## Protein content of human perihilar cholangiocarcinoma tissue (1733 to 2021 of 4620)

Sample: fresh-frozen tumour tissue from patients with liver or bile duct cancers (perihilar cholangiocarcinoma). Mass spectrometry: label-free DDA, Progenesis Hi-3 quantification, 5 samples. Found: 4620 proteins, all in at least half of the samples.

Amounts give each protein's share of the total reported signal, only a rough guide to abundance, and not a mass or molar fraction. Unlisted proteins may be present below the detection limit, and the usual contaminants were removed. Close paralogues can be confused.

YES1 (Tyrosine-protein kinase Yes) [P07947]: 60 ppm; ENTPD5 (Nucleoside diphosphate phosphatase ENTPD5) [O75356]: 59 ppm; CAMK2D (Calcium/calmodulin-dependent protein kinase type II subunit delta) [Q13557]: 59 ppm; GGH (Gamma-glutamyl hydrolase) [Q92820]: 59 ppm; MRPL11 (Large ribosomal subunit protein uL11m) [Q9Y3B7]: 59 ppm; UGT2B10 (UDP-glucuronosyltransferase 2B10) [P36537]: 59 ppm; CLDN3 (Claudin-3) [O15551]: 59 ppm; BROX (BRO1 domain-containing protein BROX) [Q5VW32]: 59 ppm; OMA1 (Metalloendopeptidase OMA1, mitochondrial) [Q96E52]: 59 ppm; EIF3H (Eukaryotic translation initiation factor 3 subunit H) [O15372]: 59 ppm; FAM120A (Constitutive coactivator of PPAR-gamma-like protein 1) [Q9NZB2]: 59 ppm; CELSR1 (Cadherin EGF LAG seven-pass G-type receptor 1) [Q9NYQ6]: 59 ppm; RAB21 (Ras-related protein Rab-21) [Q9UL25]: 59 ppm; BCL2L1 (Bcl-2-like protein 1) [Q07817]: 59 ppm; TIMM10 (Mitochondrial import inner membrane translocase subunit Tim10) [P62072]: 59 ppm; GARS1 (Glycine--tRNA ligase) [P41250]: 59 ppm; TIMM23 (Mitochondrial import inner membrane translocase subunit Tim23) [O14925]: 59 ppm; TMEM192 (Transmembrane protein 192) [Q8IY95]: 58 ppm; QARS1 (Glutamine--tRNA ligase) [P47897]: 58 ppm; ADD3 (Gamma-adducin) [Q9UEY8]: 58 ppm; FAM210A (Protein FAM210A) [Q96ND0]: 58 ppm; FKBP10 (Peptidyl-prolyl cis-trans isomerase FKBP10) [Q96AY3]: 58 ppm; DBT (Lipoamide acyltransferase component of branched-chain alpha-keto acid dehydrogenase complex, mitochondrial) [P11182]: 58 ppm; PCMT1 (Protein-L-isoaspartate(D-aspartate) O-methyltransferase) [P22061]: 58 ppm; EPS15 (Epidermal growth factor receptor substrate 15) [P42566]: 58 ppm; TMEM230 (Transmembrane protein 230) [Q96A57]: 58 ppm; IPO7 (Importin-7) [O95373]: 58 ppm; ST14 (Suppressor of tumorigenicity 14 protein) [Q9Y5Y6]: 58 ppm; SULT1A3 (Sulfotransferase 1A3) [P0DMM9]: 58 ppm.
CYP3A4 (Cytochrome P450 3A4) [P08684]: 58 ppm; PACSIN2 (Protein kinase C and casein kinase substrate in neurons protein 2) [Q9UNF0]: 58 ppm; SURF1 (Surfeit locus protein 1) [Q15526]: 58 ppm; P4HA2 (Prolyl 4-hydroxylase subunit alpha-2) [O15460]: 58 ppm; SRP68 (Signal recognition particle subunit SRP68) [Q9UHB9]: 58 ppm; MSI2 (RNA-binding protein Musashi homolog 2) [Q96DH6]: 58 ppm; MUC5AC (Mucin-5AC) [P98088]: 58 ppm; COX20 (Cytochrome c oxidase assembly protein COX20, mitochondrial) [Q5RI15]: 58 ppm; PGM2 (Phosphopentomutase) [Q96G03]: 58 ppm; AARS1 (Alanine--tRNA ligase, cytoplasmic) [P49588]: 57 ppm; ABHD10 (Palmitoyl-protein thioesterase ABHD10, mitochondrial) [Q9NUJ1]: 57 ppm; SEC23A (Protein transport protein Sec23A) [Q15436]: 57 ppm; MELTF (Melanotransferrin) [P08582]: 57 ppm; TRA2A (Transformer-2 protein homolog alpha) [Q13595]: 57 ppm; MYDGF (Myeloid-derived growth factor) [Q969H8]: 57 ppm; EVA1B (Protein eva-1 homolog B) [Q9NVM1]: 57 ppm; CCAR2 (Cell cycle and apoptosis regulator protein 2) [Q8N163]: 57 ppm; ENPP4 (Bis(5'-adenosyl)-triphosphatase ENPP4) [Q9Y6X5]: 57 ppm; THRAP3 (Thyroid hormone receptor-associated protein 3) [Q9Y2W1]: 57 ppm; SF1 (Splicing factor 1) [Q15637]: 57 ppm; SULT2A1 (Sulfotransferase 2A1) [Q06520]: 57 ppm; MRPS28 (Small ribosomal subunit protein bS1m) [Q9Y2Q9]: 56 ppm; ANP32A (Acidic leucine-rich nuclear phosphoprotein 32 family member A) [P39687]: 56 ppm; MAVS (Mitochondrial antiviral-signaling protein) [Q7Z434]: 56 ppm; ITIH5 (Inter-alpha-trypsin inhibitor heavy chain H5) [Q86UX2]: 56 ppm; MT-ND4 (NADH-ubiquinone oxidoreductase chain 4) [P03905]: 56 ppm; DECR2 (Peroxisomal 2,4-dienoyl-CoA reductase [(3E)-enoyl-CoA-producing]) [Q9NUI1]: 56 ppm; TXNL1 (Thioredoxin-like protein 1) [O43396]: 56 ppm; PDS5B (Sister chromatid cohesion protein PDS5 homolog B) [Q9NTI5]: 56 ppm.
TTC1 (Tetratricopeptide repeat protein 1) [Q99614]: 56 ppm; NUP205 (Nuclear pore complex protein Nup205) [Q92621]: 56 ppm; TIMM17B (Mitochondrial import inner membrane translocase subunit Tim17-B) [O60830]: 56 ppm; EPB41L2 (Band 4.1-like protein 2) [O43491]: 56 ppm; FABP5 (Fatty acid-binding protein 5) [Q01469]: 56 ppm; TIMM9 (Mitochondrial import inner membrane translocase subunit Tim9) [Q9Y5J7]: 56 ppm; UBAP2L (Ubiquitin-associated protein 2-like) [Q14157]: 55 ppm; SLC39A14 (Metal cation symporter ZIP14) [Q15043]: 55 ppm; TESC (Calcineurin B homologous protein 3) [Q96BS2]: 55 ppm; NRAS (GTPase NRas) [P01111]: 55 ppm; ADH5 (Alcohol dehydrogenase class-3) [P11766]: 55 ppm; ANKRD22 (Ankyrin repeat domain-containing protein 22) [Q5VYY1]: 55 ppm; EIF6 (Eukaryotic translation initiation factor 6) [P56537]: 55 ppm; FAM114A1 (Protein NOXP20) [Q8IWE2]: 55 ppm; MRPL2 (Large ribosomal subunit protein uL2m) [Q5T653]: 55 ppm; NUP62 (Nuclear pore glycoprotein p62) [P37198]: 55 ppm; KIF5B (Kinesin-1 heavy chain) [P33176]: 55 ppm; SCRIB (Protein scribble homolog) [Q14160]: 55 ppm; TXNRD1 (Thioredoxin reductase 1, cytoplasmic) [Q16881]: 54 ppm; SH3GLB1 (Endophilin-B1) [Q9Y371]: 54 ppm; RAE1 (mRNA export factor RAE1) [P78406]: 54 ppm; PSMC5 (26S proteasome regulatory subunit 8) [P62195]: 54 ppm; TAF15 (TATA-binding protein-associated factor 2N) [Q92804]: 54 ppm; CCDC90B (Coiled-coil domain-containing protein 90B, mitochondrial) [Q9GZT6]: 54 ppm; CMAS (N-acylneuraminate cytidylyltransferase) [Q8NFW8]: 54 ppm; ARFIP1 (Arfaptin-1) [P53367]: 54 ppm; NDUFA7 (NADH dehydrogenase [ubiquinone] 1 alpha subcomplex subunit 7) [O95182]: 54 ppm; TNKS1BP1 (182 kDa tankyrase-1-binding protein) [Q9C0C2]: 54 ppm; ACO1 (Cytoplasmic aconitate hydratase) [P21399]: 54 ppm.
SRI (Sorcin) [P30626]: 54 ppm; C4BPA (C4b-binding protein alpha chain) [P04003]: 53 ppm; CDIPT (CDP-diacylglycerol--inositol 3-phosphatidyltransferase) [O14735]: 53 ppm; CLPP (ATP-dependent Clp protease proteolytic subunit, mitochondrial) [Q16740]: 53 ppm; NAMPT (Nicotinamide phosphoribosyltransferase) [P43490]: 53 ppm; API5 (Apoptosis inhibitor 5) [Q9BZZ5]: 53 ppm; MSLN (Mesothelin) [Q13421]: 53 ppm; PTGR1 (Prostaglandin reductase 1) [Q14914]: 53 ppm; VAMP8 (Vesicle-associated membrane protein 8) [Q9BV40]: 53 ppm; SUPT16H (FACT complex subunit SPT16) [Q9Y5B9]: 53 ppm; PGLS (6-phosphogluconolactonase) [O95336]: 53 ppm; BHMT (Betaine--homocysteine S-methyltransferase 1) [Q93088]: 53 ppm; LAMC2 (Laminin subunit gamma-2) [Q13753]: 53 ppm; SLC30A7 (Zinc transporter 7) [Q8NEW0]: 53 ppm; MRPS34 (Small ribosomal subunit protein mS34) [P82930]: 53 ppm; ABCE1 (ATP-binding cassette sub-family E member 1) [P61221]: 53 ppm; MAPK1 (Mitogen-activated protein kinase 1) [P28482]: 53 ppm; ITGAX (Integrin alpha-X) [P20702]: 53 ppm; NOP2 (28S rRNA (cytosine(4447)-C(5))-methyltransferase) [P46087]: 53 ppm; AP3S1 (AP-3 complex subunit sigma-1) [Q92572]: 52 ppm; MPDU1 (Mannose-P-dolichol utilization defect 1 protein) [O75352]: 52 ppm; EML4 (Echinoderm microtubule-associated protein-like 4) [Q9HC35]: 52 ppm; UBE2V1 (Ubiquitin-conjugating enzyme E2 variant 1) [Q13404]: 52 ppm; HSDL2 (Hydroxysteroid dehydrogenase-like protein 2) [Q6YN16]: 52 ppm; ACTR1B (Beta-centractin) [P42025]: 52 ppm; RETSAT (All-trans-retinol 13,14-reductase) [Q6NUM9]: 52 ppm; RAB4A (Ras-related protein Rab-4A) [P20338]: 52 ppm; NRM (Nurim) [Q8IXM6]: 52 ppm; SDHC (Succinate dehydrogenase cytochrome b560 subunit, mitochondrial) [Q99643]: 52 ppm.
UQCC2 (Ubiquinol-cytochrome c reductase complex assembly factor 2) [Q9BRT2]: 52 ppm; MRPL1 (Large ribosomal subunit protein uL1m) [Q9BYD6]: 52 ppm; CRELD1 (Protein disulfide isomerase CRELD1) [Q96HD1]: 52 ppm; AP1M2 (AP-1 complex subunit mu-2) [Q9Y6Q5]: 52 ppm; ILK (Scaffold protein ILK) [Q13418]: 51 ppm; NANS (N-acetylneuraminate-9-phosphate synthase) [Q9NR45]: 51 ppm; PSMD13 (26S proteasome non-ATPase regulatory subunit 13) [Q9UNM6]: 51 ppm; BCL2L13 (Bcl-2-like protein 13) [Q9BXK5]: 51 ppm; MPC1 (Mitochondrial pyruvate carrier 1) [Q9Y5U8]: 51 ppm; HTRA1 (Serine protease HTRA1) [Q92743]: 51 ppm; MEST (Mesoderm-specific transcript homolog protein) [Q5EB52]: 51 ppm; PSMD2 (26S proteasome non-ATPase regulatory subunit 2) [Q13200]: 51 ppm; ARG1 (Arginase-1) [P05089]: 51 ppm; AP1S1 (AP-1 complex subunit sigma-1A) [P61966]: 51 ppm; PROCR (Endothelial protein C receptor) [Q9UNN8]: 51 ppm; C1GALT1 (Glycoprotein-N-acetylgalactosamine 3-beta-galactosyltransferase 1) [Q9NS00]: 50 ppm; PAICS (Bifunctional phosphoribosylaminoimidazole carboxylase/phosphoribosylaminoimidazole succinocarboxamide synthetase) [P22234]: 50 ppm; MRPL15 (Large ribosomal subunit protein uL15m) [Q9P015]: 50 ppm; TMEM63A (Mechanosensitive cation channel TMEM63A) [O94886]: 50 ppm; UTRN (Utrophin) [P46939]: 50 ppm; DAZAP1 (DAZ-associated protein 1) [Q96EP5]: 50 ppm; MRPL23 (Large ribosomal subunit protein uL23m) [Q16540]: 50 ppm; IDH3B (Isocitrate dehydrogenase [NAD] subunit beta, mitochondrial) [O43837]: 50 ppm; PDHX (Pyruvate dehydrogenase protein X component, mitochondrial) [O00330]: 50 ppm; PYCR2 (Pyrroline-5-carboxylate reductase 2) [Q96C36]: 50 ppm; MIA2 (Melanoma inhibitory activity protein 2) [Q96PC5]: 50 ppm; IFI16 (Gamma-interferon-inducible protein 16) [Q16666]: 50 ppm; LUC7L2 (Putative RNA-binding protein Luc7-like 2) [Q9Y383]: 50 ppm; SCAMP1 (Secretory carrier-associated membrane protein 1) [O15126]: 50 ppm.
CMTM6 (CKLF-like MARVEL transmembrane domain-containing protein 6) [Q9NX76]: 49 ppm; MAN1B1 (Endoplasmic reticulum mannosyl-oligosaccharide 1,2-alpha-mannosidase) [Q9UKM7]: 49 ppm; DHRS4 (Dehydrogenase/reductase SDR family member 4) [Q9BTZ2]: 49 ppm; MRPS9 (Small ribosomal subunit protein uS9m) [P82933]: 49 ppm; SEPTIN6 (Septin-6) [Q14141]: 49 ppm; DDB1 (DNA damage-binding protein 1) [Q16531]: 49 ppm; UGT1A6 (UDP-glucuronosyltransferase 1A6) [P19224]: 49 ppm; EBAG9 (Receptor-binding cancer antigen expressed on SiSo cells) [O00559]: 49 ppm; MRPL44 (Large ribosomal subunit protein mL44) [Q9H9J2]: 49 ppm; GPRC5C (G-protein coupled receptor family C group 5 member C) [Q9NQ84]: 49 ppm; FAM98B (Protein FAM98B) [Q52LJ0]: 49 ppm; ORMDL1 (ORM1-like protein 1) [Q9P0S3]: 49 ppm; VPS26A (Vacuolar protein sorting-associated protein 26A) [O75436]: 49 ppm; MCFD2 (Multiple coagulation factor deficiency protein 2) [Q8NI22]: 49 ppm; RBP4 (Retinol-binding protein 4) [P02753]: 49 ppm; SLC27A5 (Long-chain fatty acid transport protein 5) [Q9Y2P5]: 49 ppm; SQLE (Squalene monooxygenase) [Q14534]: 49 ppm; SLIRP (SRA stem-loop-interacting RNA-binding protein, mitochondrial) [Q9GZT3]: 49 ppm; MTFP1 (Mitochondrial fission process protein 1) [Q9UDX5]: 49 ppm; VILL (Villin-like protein) [O15195]: 49 ppm; C1S (Complement C1s subcomponent) [P09871]: 49 ppm; ATP9A (Probable phospholipid-transporting ATPase IIA) [O75110]: 49 ppm; GOLGA5 (Golgin subfamily A member 5) [Q8TBA6]: 48 ppm; SLC25A22 (Mitochondrial glutamate carrier 1) [Q9H936]: 48 ppm; SUPV3L1 (ATP-dependent RNA helicase SUPV3L1, mitochondrial) [Q8IYB8]: 48 ppm; EFHD1 (EF-hand domain-containing protein D1) [Q9BUP0]: 48 ppm; LEMD3 (Inner nuclear membrane protein Man1) [Q9Y2U8]: 48 ppm; TGOLN2 (Trans-Golgi network integral membrane protein 2) [O43493]: 48 ppm; MRPS27 (Small ribosomal subunit protein mS27) [Q92552]: 48 ppm.
CA9 (Carbonic anhydrase 9) [Q16790]: 48 ppm; MOXD1 (DBH-like monooxygenase protein 1) [Q6UVY6]: 48 ppm; RIDA (2-iminobutanoate/2-iminopropanoate deaminase) [P52758]: 48 ppm; B3GAT3 (Galactosylgalactosylxylosylprotein 3-beta-glucuronosyltransferase 3) [O94766]: 48 ppm; STX2 (Syntaxin-2) [P32856]: 48 ppm; MRPL3 (Large ribosomal subunit protein uL3m) [P09001]: 48 ppm; DHCR7 (7-dehydrocholesterol reductase) [Q9UBM7]: 47 ppm; AGPAT5 (1-acyl-sn-glycerol-3-phosphate acyltransferase epsilon) [Q9NUQ2]: 47 ppm; AP3B1 (AP-3 complex subunit beta-1) [O00203]: 47 ppm; PFKL (ATP-dependent 6-phosphofructokinase, liver type) [P17858]: 47 ppm; GMFB (Glia maturation factor beta) [P60983]: 47 ppm; TMEM128 (Transmembrane protein 128) [Q5BJH2]: 47 ppm; DKC1 (H/ACA ribonucleoprotein complex subunit DKC1) [O60832]: 47 ppm; EPPK1 (Epiplakin) [P58107]: 47 ppm; LANCL1 (Glutathione S-transferase LANCL1) [O43813]: 47 ppm; MRPL28 (Large ribosomal subunit protein bL28m) [Q13084]: 47 ppm; CHDH (Choline dehydrogenase, mitochondrial) [Q8NE62]: 47 ppm; VCAM1 (Vascular cell adhesion protein 1) [P19320]: 47 ppm; ITFG1 (T-cell immunomodulatory protein) [Q8TB96]: 47 ppm; MRPL19 (Large ribosomal subunit protein bL19m) [P49406]: 47 ppm; DYNC1I2 (Cytoplasmic dynein 1 intermediate chain 2) [Q13409]: 47 ppm; SLC25A18 (Mitochondrial glutamate carrier 2) [Q9H1K4]: 47 ppm; GALNT5 (Polypeptide N-acetylgalactosaminyltransferase 5) [Q7Z7M9]: 46 ppm; NADK2 (NAD kinase 2, mitochondrial) [Q4G0N4]: 46 ppm; IPO9 (Importin-9) [Q96P70]: 46 ppm; MICAL2 ([F-actin]-monooxygenase MICAL2) [O94851]: 46 ppm; STRN3 (Striatin-3) [Q13033]: 46 ppm; SNRNP40 (U5 small nuclear ribonucleoprotein 40 kDa protein) [Q96DI7]: 46 ppm; LSM8 (U6 snRNA-associated Sm-like protein LSm8) [O95777]: 46 ppm.
TPPP3 (Tubulin polymerization-promoting protein family member 3) [Q9BW30]: 46 ppm; SORD (Sorbitol dehydrogenase) [Q00796]: 46 ppm; RAP1A (Ras-related protein Rap-1A) [P62834]: 46 ppm; PLA2G4A (Cytosolic phospholipase A2) [P47712]: 46 ppm; ETHE1 (Persulfide dioxygenase ETHE1, mitochondrial) [O95571]: 46 ppm; MRPL58 (Large ribosomal subunit protein mL62) [Q14197]: 46 ppm; OSBP (Oxysterol-binding protein 1) [P22059]: 46 ppm; SERINC1 (Serine incorporator 1) [Q9NRX5]: 46 ppm; SLC35D1 (Nucleotide sugar transporter SLC35D1) [Q9NTN3]: 46 ppm; TMEM120A (Transmembrane protein 120A) [Q9BXJ8]: 46 ppm; STX5 (Syntaxin-5) [Q13190]: 46 ppm; WASF2 (Actin-binding protein WASF2) [Q9Y6W5]: 46 ppm; AGPAT3 (1-acyl-sn-glycerol-3-phosphate acyltransferase gamma) [Q9NRZ7]: 46 ppm; VTA1 (Vacuolar protein sorting-associated protein VTA1 homolog) [Q9NP79]: 46 ppm; MAP4 (Microtubule-associated protein 4) [P27816]: 46 ppm; NHERF1 (Na(+)/H(+) exchange regulatory cofactor NHE-RF1) [O14745]: 45 ppm; NUDT21 (Cleavage and polyadenylation specificity factor subunit 5) [O43809]: 45 ppm; KHSRP (Far upstream element-binding protein 2) [Q92945]: 45 ppm; AHNAK2 (Protein AHNAK2) [Q8IVF2]: 45 ppm; PTGS1 (Prostaglandin G/H synthase 1) [P23219]: 45 ppm; DNASE1L1 (Deoxyribonuclease-1-like 1) [P49184]: 45 ppm; TMEM11 (Transmembrane protein 11, mitochondrial) [P17152]: 45 ppm; C7 (Complement component C7) [P10643]: 45 ppm; PSMB9 (Proteasome subunit beta type-9) [P28065]: 45 ppm; DOCK2 (Dedicator of cytokinesis protein 2) [Q92608]: 45 ppm; TMEM258 (Dolichyl-diphosphooligosaccharide--protein glycosyltransferase subunit TMEM258) [P61165]: 45 ppm; CRTAP (Cartilage-associated protein) [O75718]: 45 ppm; PSMC2 (26S proteasome regulatory subunit 7) [P35998]: 45 ppm; PPP1CB (Serine/threonine-protein phosphatase PP1-beta catalytic subunit) [P62140]: 45 ppm.
MACF1 (Microtubule-actin cross-linking factor 1, isoforms 1/2/3/4/5) [Q9UPN3]: 45 ppm; DBNL (Drebrin-like protein) [Q9UJU6]: 45 ppm; PLGRKT (Plasminogen receptor (KT)) [Q9HBL7]: 45 ppm; SMS (Spermine synthase) [P52788]: 45 ppm; HMGB1 (High mobility group protein B1) [P09429]: 45 ppm; ATP6V0C (V-type proton ATPase 16 kDa proteolipid subunit c) [P27449]: 44 ppm; GLT8D1 (Glycosyltransferase 8 domain-containing protein 1) [Q68CQ7]: 44 ppm; B2M (Beta-2-microglobulin) [P61769]: 44 ppm; CBX3 (Chromobox protein homolog 3) [Q13185]: 44 ppm; TIMM44 (Mitochondrial import inner membrane translocase subunit TIM44) [O43615]: 44 ppm; TIMM8B (Mitochondrial import inner membrane translocase subunit Tim8 B) [Q9Y5J9]: 44 ppm; CPNE2 (Copine-2) [Q96FN4]: 44 ppm; SAFB (Scaffold attachment factor B1) [Q15424]: 44 ppm; PLOD2 (Procollagen-lysine,2-oxoglutarate 5-dioxygenase 2) [O00469]: 44 ppm; ADA (Adenosine deaminase) [P00813]: 44 ppm; PLPP1 (Phospholipid phosphatase 1) [O14494]: 44 ppm; ACY1 (Aminoacylase-1) [Q03154]: 44 ppm; FNDC3A (Fibronectin type-III domain-containing protein 3A) [Q9Y2H6]: 44 ppm; UGGT2 (UDP-glucose:glycoprotein glucosyltransferase 2) [Q9NYU1]: 44 ppm; CD99 (CD99 antigen) [P14209]: 44 ppm; ERGIC3 (Endoplasmic reticulum-Golgi intermediate compartment protein 3) [Q9Y282]: 44 ppm; GOLGA7 (Golgin subfamily A member 7) [Q7Z5G4]: 43 ppm; GBF1 (Golgi-specific brefeldin A-resistance guanine nucleotide exchange factor 1) [Q92538]: 43 ppm; ADAM15 (Disintegrin and metalloproteinase domain-containing protein 15) [Q13444]: 43 ppm; RAD23A (UV excision repair protein RAD23 homolog A) [P54725]: 43 ppm; STAT2 (Signal transducer and activator of transcription 2) [P52630]: 43 ppm; MISP (Mitotic interactor and substrate of PLK1) [Q8IVT2]: 43 ppm; RAB9A (Ras-related protein Rab-9A) [P51151]: 43 ppm; PTGES3 (Prostaglandin E synthase 3) [Q15185]: 43 ppm.
KIAA2013 (Uncharacterized protein KIAA2013) [Q8IYS2]: 43 ppm; ATP11A (Phospholipid-transporting ATPase IH) [P98196]: 43 ppm; CYP4F11 (Cytochrome P450 4F11) [Q9HBI6]: 43 ppm; GPX4 (Phospholipid hydroperoxide glutathione peroxidase GPX4) [P36969]: 43 ppm; TOP2A (DNA topoisomerase 2-alpha) [P11388]: 43 ppm; DYNC1LI2 (Cytoplasmic dynein 1 light intermediate chain 2) [O43237]: 43 ppm; ATL1 (Atlastin-1) [Q8WXF7]: 43 ppm; FUT8 (Alpha-(1,6)-fucosyltransferase) [Q9BYC5]: 43 ppm; CYFIP1 (Cytoplasmic FMR1-interacting protein 1) [Q7L576]: 43 ppm; PMPCA (Mitochondrial-processing peptidase subunit alpha) [Q10713]: 43 ppm; RDH11 (Retinol dehydrogenase 11) [Q8TC12]: 43 ppm; FUBP1 (Far upstream element-binding protein 1) [Q96AE4]: 43 ppm; BTF3L4 (Transcription factor BTF3 homolog 4) [Q96K17]: 43 ppm; MSMO1 (Methylsterol monooxygenase 1) [Q15800]: 43 ppm; HINT3 (Adenosine 5'-monophosphoramidase HINT3) [Q9NQE9]: 43 ppm; GATD3 (Glutamine amidotransferase-like class 1 domain-containing protein 3, mitochondrial) [P0DPI2]: 43 ppm; PTCD3 (Small ribosomal subunit protein mS39) [Q96EY7]: 42 ppm; SFN (14-3-3 protein sigma) [P31947]: 42 ppm; TMTC3 (Protein O-mannosyl-transferase TMTC3) [Q6ZXV5]: 42 ppm; TFG (Protein TFG) [Q92734]: 42 ppm; SLC25A15 (Mitochondrial ornithine transporter 1) [Q9Y619]: 42 ppm; NMT1 (Glycylpeptide N-tetradecanoyltransferase 1) [P30419]: 42 ppm; TRPM4 (Transient receptor potential cation channel subfamily M member 4) [Q8TD43]: 42 ppm; SPINT1 (Kunitz-type protease inhibitor 1) [O43278]: 42 ppm; EPB41 (Protein 4.1) [P11171]: 42 ppm; ABCB1 (ATP-dependent translocase ABCB1) [P08183]: 42 ppm; LILRB5 (Leukocyte immunoglobulin-like receptor subfamily B member 5) [O75023]: 42 ppm; CASK (Peripheral plasma membrane protein CASK) [O14936]: 42 ppm.